TOMM40L (Mitochondrial import receptor subunit TOM40B) in Homo sapiens

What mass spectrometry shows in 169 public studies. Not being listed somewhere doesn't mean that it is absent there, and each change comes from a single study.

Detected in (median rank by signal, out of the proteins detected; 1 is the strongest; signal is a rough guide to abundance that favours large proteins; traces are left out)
- OV231 cells	rank 1800 of 7200 (1 study)
- left ventricle	rank 1700 of 6200 (3 studies, 1600 to 2600)
- Ewing sarcoma cells	rank 2200 of 7300 (1 study)
- PEO1 cells	rank 2100 of 6300 (1 study)
- frontal cortex	rank 1700 of 4100 (1 study)
- occipital artery	rank 1700 of 4200 (1 study)
- cerebral cortex	rank 2000 of 5500 (3 studies, 1900 to 2100)
- breast	rank 1400 of 2600 (1 study)
- cardiac organoids	rank 2300 of 6600 (1 study)
- skin tumor	rank 2300 of 6500 (1 study)
- testis	rank 1400 of 2000 (1 study)
- cultured adipocytes	rank 2400 of 6000 (1 study)
- jejunal enterocytes	rank 2400 of 6200 (1 study)
- right atrial appendage	rank 1900 of 3900 (1 study)
- dentate gyrus	rank 2200 of 4900 (1 study)
- temporal cortex	rank 2200 of 4800 (2 studies, 2200 to 2300)
- temporal artery	rank 2200 of 4200 (1 study)
- OVCAR-3 cells	rank 2900 of 7300 (1 study)
- brain	rank 2400 of 4900 (2 studies, 1200 to 3500)
- intestinal organoid monolayers (Homo sapiens with microbial community)	rank 2700 of 6300 (1 study)
- heart	rank 2200 of 4200 (1 study)
- interventricular septum	rank 2600 of 5400 (1 study)
- induced hepatocytes	rank 2700 of 5900 (1 study)
- hippocampal graft (Homo sapiens with Mus musculus)	rank 3000 of 7600 (1 study)
- iPSC-derived cardioids	rank 2500 of 4600 (1 study)
- myocardium	rank 2900 of 6000 (1 study)
- cerebellum	rank 2300 of 3800 (1 study)
- Merkel cell carcinoma xenograft tumor (Homo sapiens with Mus musculus)	rank 4000 of 11000 (1 study)
- CD4+ CAR-T cells	rank 2800 of 5100 (1 study)
- MEG-01 cells	rank 3400 of 7300 (2 studies, 1600 to 5100)
- AML blasts	rank 3000 of 5800 (2 studies, 2100 to 3900)
- prefrontal cortex	rank 3700 of 8500 (1 study)
- THP-1 cells	rank 2800 of 4800 (3 studies, 2500 to 3000)
- microglia	rank 3400 of 7200 (1 study)
- cortical organoids	rank 3200 of 6100 (1 study)
- hepatocytes	rank 3000 of 5200 (2 studies, 2900 to 3000)
- jejunal mucosa	rank 3300 of 6400 (1 study)
- iPSC-derived microglia	rank 3400 of 6700 (2 studies, 2400 to 4400)
- left atrium	rank 3000 of 5300 (1 study)
- NCI-H2030 cells	rank 3100 of 5600 (2 studies, 3000 to 3300)
- subcutaneous adipose tissue	rank 2700 of 3900 (1 study)
- perirhinal cortex	rank 3000 of 4900 (1 study)
- OV81.2 cells	rank 3700 of 7200 (1 study)
- liver spheroids	rank 3400 of 5900 (1 study)
- entorhinal cortex	rank 3100 of 4800 (1 study)
- iPSC-derived neurons	rank 3700 of 6900 (3 studies, 2500 to 4400)
- sperm	rank 3700 of 6800 (2 studies, 3300 to 4000)
- bile duct	rank 3100 of 4600 (1 study)
- germinal vesicle oocytes	rank 3500 of 6000 (1 study)
- Hep3B2.1-7 cells	rank 3700 of 6600 (1 study)
- ovarian tumor	rank 4300 of 8900 (1 study)
- heart left ventricle	rank 3700 of 6800 (2 studies, 2900 to 4500)
- mobilized peripheral blood CD34+ cells	rank 4200 of 8300 (1 study)
- THP-1 macrophages	rank 3500 of 5500 (3 studies, 780 to 3800)
- N/TERT-1 keratinocytes	rank 3900 of 6900 (1 study)
- AML cells	rank 3600 of 6000 (1 study)
- hippocampus	rank 3200 of 4700 (2 studies, 2900 to 3500)
- leukemic stem/progenitor cells	rank 4200 of 7800 (1 study)
- KM12SM cells	rank 3900 of 6700 (1 study)
- iPSC-derived macrophages	rank 4500 of 9100 (1 study)
- synovial membrane	rank 4000 of 7000 (1 study)
- liver	rank 3600 of 5600 (3 studies, 2800 to 3700)
- neurons	rank 3700 of 5800 (1 study)
- craniopharyngioma	rank 3600 of 5300 (1 study)
- right atrium	rank 3600 of 5300 (1 study)
- KM12C cells	rank 4000 of 6800 (1 study)
- patient-derived tumoroids	rank 4000 of 6600 (1 study)
- CD4+ T cells	rank 4300 of 7700 (2 studies, 3300 to 5400)
- cultured cancer cells	rank 4500 of 8300 (1 study)
- SW1463 cells	rank 4600 of 8600 (1 study)
- liver sinusoidal endothelial cells	rank 4100 of 6800 (1 study)
- proximal tubular epithelial cells	rank 4000 of 6400 (1 study)
- white matter	rank 4200 of 6900 (1 study)
- SW620 cells	rank 4200 of 6800 (1 study)
- Huh7 cells (Homo sapiens with MERS coronavirus)	rank 4200 of 6900 (1 study)
- kidney	rank 4100 of 6400 (1 study)
- hepatic stellate cells	rank 4100 of 6400 (1 study)
- organotypic epidermis	rank 4200 of 6700 (1 study)
- D283 Med cells	rank 5000 of 9600 (1 study)
- breast tumor	rank 4200 of 6700 (1 study)
- induced neurons	rank 4600 of 7800 (2 studies, 3700 to 5400)
- iPSC-derived dopaminergic neurons	rank 4900 of 8800 (1 study)
- jejunal enteroids	rank 4300 of 6700 (1 study)
- Huh7 cells	rank 4500 of 7400 (3 studies, 4400 to 5100)
- double-positive cells	rank 4000 of 5800 (1 study)
- peripheral blood mononuclear cells	rank 4300 of 6600 (1 study)
- PSN1 cells	rank 5100 of 8900 (1 study)
- trophectoderm-like cells	rank 5000 of 8600 (1 study)
- hESC-derived organoids	rank 4600 of 7200 (1 study)
- K562 cells	rank 4700 of 7700 (3 studies, 4600 to 4800)
- prostate cancer cells	rank 5300 of 9600 (1 study)
- HepG2 cells	rank 4900 of 8000 (8 studies, middle half 4300 to 5100)
- Huh7 cells (Homo sapiens with SARS coronavirus)	rank 4400 of 6500 (1 study)
- KM12 cells	rank 4600 of 6700 (1 study)
- SH-SY5Y cells	rank 5100 of 8400 (3 studies, 4900 to 5900)
- NB1 cells	rank 5100 of 8300 (2 studies, 3900 to 6300)
- K029A cells	rank 4600 of 6600 (1 study)
- MCF7 and T47D cells	rank 4900 of 7400 (1 study)
- HEK293 cells	rank 5200 of 8200 (3 studies, 4500 to 6100)
- cerebral organoids	rank 5100 of 7700 (2 studies, 5000 to 5100)
- TT cells	rank 5300 of 8100 (1 study)
- HEK293T cells	rank 5900 of 9600 (3 studies, 4800 to 6200)
- Huh7 cells (Homo sapiens with Severe acute respiratory syndrome coronavirus 2)	rank 5200 of 7600 (1 study)
- blood outgrowth endothelial cells	rank 5500 of 8300 (1 study)
- induced pluripotent stem cells	rank 5400 of 8000 (3 studies, 3800 to 5900)
- lung	rank 5700 of 8800 (1 study)
- ARPE-19 cells	rank 5600 of 8300 (1 study)
- MDA-MB-231 cells	rank 5700 of 8300 (4 studies, 1500 to 6600)
- lung endothelial cells	rank 5700 of 8500 (1 study)
- MCF-7 cells	rank 5700 of 8300 (2 studies, 5400 to 6000)
- cardiac endothelial cells	rank 5700 of 8400 (1 study)
- HAP1 cells	rank 6000 of 9000 (2 studies, 5700 to 6200)
- brain endothelial cells	rank 5800 of 8500 (1 study)
- liver endothelial cells	rank 5800 of 8400 (1 study)
- colorectal tumor	rank 6400 of 10000 (1 study)
- iPSC-derived cardiomyocytes	rank 6900 of 11000 (1 study)
- SK-MEL-28 cells	rank 7300 of 11000 (1 study)

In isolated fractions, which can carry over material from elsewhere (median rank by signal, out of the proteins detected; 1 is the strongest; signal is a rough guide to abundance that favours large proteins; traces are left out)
- dermal fibroblasts, extracellular matrix	rank 290 of 1400 (1 study)
- middle frontal gyrus, membranes	rank 350 of 1700 (1 study)
- retina, RIPA buffer extract	rank 1200 of 4600 (1 study)
- angular gyrus, Sarkosyl-soluble fraction	rank 1100 of 4000 (1 study)

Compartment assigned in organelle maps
- mitochondrion	NCI-H1568 cells, NCI-H2009 cells, Flp-In 293 cells, iNeurons

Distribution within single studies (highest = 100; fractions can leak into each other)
- SK-BR-3 cells 100, BT-549 cells 79, HCC70 cells 78, HCC1937 cells 74, down to MCF7 cells 42
- T47D cells 100, HCC1419 cells 91, BT-20 cells 78, MDA-MB-157 cells 74, down to HCC1143 cells 51
- HCC2157 cells 100, MDA-MB-453 cells 78, MDA-MB-231 cells 66, HCC1599 cells 59, down to BT-549 cells 50
- TALL-104 cells 100, MN-60 cells 89, COG-LL-355h cells 85, ALL-PO cells 83, down to KOPN-8 cells 42
- fractions of MDA-MB-231 cells: motile vesicles 100, blebbisomes 52, large extracellular vesicles 50

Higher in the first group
- A922500 (DGAT1 inhibitor, 72 h) vs untreated, in human A375 melanoma cells: 5.5× (n=3)
- adrenocortical tumour vs normal adrenal tissue, in adrenal gland tissue from children: 1.6× (n=32)
- alpha variant SARS-CoV-2 (7 days) vs not infected, in human Calu-3 lung adenocarcinoma cells: 1.4× (n=3)
- cortical organoids (IDMA medium) vs undifferentiated iPSCs, in 10-week cortical organoids differentiated from human induced pluripotent stem cells vs human induced pluripotent stem cells (UCLiOO017-A-1 line): quantified only in IDMA organoid (n=3)
- cortical organoids (BrainPhys medium) vs undifferentiated iPSCs, in 10-week cortical organoids differentiated from human induced pluripotent stem cells vs human induced pluripotent stem cells (UCLiOO017-A-1 line): quantified only in BrainPhys organoid (n=3)
- gefitinib-resistant HCC827/GR vs parental HCC827, in human HCC827 lung adenocarcinoma cells: 2.9× (n=3)
- hypoxia (1% O2, 1 week) vs normoxia (21% O2), in human HEK293 wild-type cells: 2× (n=3)
- serum starvation (0.01% FBS, 1 day) vs complete medium, in proliferative early-passage human IMR90 lung fibroblasts: 1.7× (n=3)
- induced hepatocytes vs iPSCs, both control, in induced hepatocytes differentiated from human iPSCs in culture vs human induced pluripotent stem cells: 2.3× (n=5)
- Ngn2-induced neurons (18 days) vs hiPSCs, in human hiPSC-derived Ngn2-induced neurons vs human hiPSCs: 4.7× (n=2)
- ATG12 knockout vs wild type, in day-12 induced neurons derived from human H9 embryonic stem cells: 1.4× (n=3)
- Torin vs untreated, in quintuple ER-phagy receptor knockout, in day-12 induced neurons derived from human H9 embryonic stem cells: 1.3× (n=3)
- day 7 of neuronal induction vs undifferentiated iPSCs, in human iPSC-derived cells carrying doxycycline-inducible NGN2, cultured feeder-free: 3.3× (n=3)
- day 14 of neuronal induction vs undifferentiated iPSCs, in human iPSC-derived cells carrying doxycycline-inducible NGN2, cultured feeder-free: 4.2× (n=3)
- day 7 of neuronal differentiation vs undifferentiated iPSCs, in human KOLF2.1J iPSCs differentiated into neurons in culture: 3.1× (n=5)
- day 10 of neuronal differentiation vs undifferentiated iPSCs, in human KOLF2.1J iPSCs differentiated into neurons in culture: 4.4× (n=5)
- day 14 of neuronal differentiation vs undifferentiated iPSCs, in human KOLF2.1J iPSCs differentiated into neurons in culture: 5.4× (n=5)
- day 21 of neuronal differentiation vs undifferentiated iPSCs, in human KOLF2.1J iPSCs differentiated into neurons in culture: 6.5× (n=5)
- day 28 of neuronal differentiation vs undifferentiated iPSCs, in human KOLF2.1J iPSCs differentiated into neurons in culture: 5× (n=5)
- basal-out suspension culture vs Matrigel culture, both in differentiation medium for 6 days, in human jejunal enteroids derived from adult stem cells: 2.7× (n=4)
- erdafitinib-resistant vs parental, in human JMSU1 bladder cancer cells: 1.6× (n=3)
- chronic BRAF-inhibitor resistant vs parental, both DMSO-treated, in human K029A melanoma cells: 1.5× (n=3)
- hepatocellular carcinoma tumor vs matched adjacent non-tumor tissue, in liver tissue of hepatocellular carcinoma patients: 2.6× (n=8)
- lymphocyte-rich hepatocellular carcinoma vs adjacent normal tissue, in formalin-fixed paraffin-embedded liver tissue from patients with hepatocellular carcinoma: 2.3× (n=13)
- hepatocellular carcinoma tumor vs adjacent non-tumorous liver, in immune cell-depleted cell pellets (tumor, hepatocyte and stromal cells) from liver tissue of patients with hepatocellular carcinoma: 3.5× (n=29)
- compound T (48 h) vs DMSO, in human LNCaP cells: 2.6× (n=3)
- differentiated vs undifferentiated, wild type, in human SH-SY5Y neuroblastoma cells: quantified only in Diff WT (n=3)
- differentiation for 10 days vs undifferentiated, wild type, in human SH-SY5Y neuroblastoma cells: 2.9× (n=3)
- CDS2 knockout vs control sgRNA, in human SK-MEL-2 melanoma cells: 1.6× (n=4)
- PMA-differentiated M0 macrophages vs undifferentiated THP-1 monocytes, in PMA-differentiated human THP-1 macrophages vs human THP-1 cells: quantified only in M0 (n=3)
- reconditioning with whole blood vs decellularized, in tissue-engineered human veins: 3.1× (n=15)

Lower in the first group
- iPSC 201B7 vs parental dermal fibroblasts, in human induced pluripotent stem cells 201B7 vs human dermal fibroblasts HDF1388 in culture: 1.6× (n=3)
- 2% DMSO vs N2B27 medium without DMSO, in human naive pluripotent stem cells differentiated in 2D culture toward trophectoderm: 1.5×
- TBXT-inhibiting DARPin D4 vs control DARPin E3_5, both with non-targeting sgRNA, in human UM-Chor1 chordoma cells expressing Cas9: 1.6× (n=3)

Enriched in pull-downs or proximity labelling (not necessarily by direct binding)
- FLAG-TOM20 pull-down vs control pull-down, in anti-FLAG pull-downs of mitochondria from human HEK293 Flp-In T-REx cells: 23× (n=4)
- TOMM22-FLAG pull-down vs empty vector pull-down, both after tBu-PhoX crosslinking, in anti-FLAG pull-downs from mitochondria of human HEK293T cells: 3.6× (n=5)
- AFG3L2-His pull-down vs cells without His-tagged bait, in anti-His pull-downs from human HEK293T Flp-In T-REx cells after DSP cross-linking and digitonin lysis: 8.8× (n=4)
- AFG3L2 E408Q-His pull-down vs cells without His-tagged bait, in anti-His pull-downs from human HEK293T Flp-In T-REx cells after DSP cross-linking and digitonin lysis: 8.6× (n=4)

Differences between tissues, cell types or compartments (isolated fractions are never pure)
- late vs early endosomes, infected without amphotericin B, in Homo sapiens A549 cells: 3.8× higher (n=3)
- density fraction 7 (mitochondria-enriched EVs) vs fraction 4 (endo-lysosomal-enriched EVs), in extracellular vesicles isolated by density gradient from postmortem brain tissue of individuals with Alzheimer's disease: 7.9× higher (n=8)
- hSYN1::dTomato+ neurons vs SOX2::EGFP+ progenitors at day 60, in Homo sapiens: 2.2× higher (n=3)
- hSYN1::dTomato+ neurons vs SOX2::EGFP+ progenitors at day 90, in Homo sapiens: 2.2× higher (n=3)
- hSYN1::dTomato+ neurons vs SOX2::EGFP+ progenitors at day 120, in Homo sapiens: 1.7× higher (n=3)

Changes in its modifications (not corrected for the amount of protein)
- K49 ubiquitylation (GlyGly on lysine) (Q969M1): atrial fibrillation vs sinus rhythm, in left atrial appendage tissue of patients undergoing cardiac valve surgery: 1.9× lower (n=3)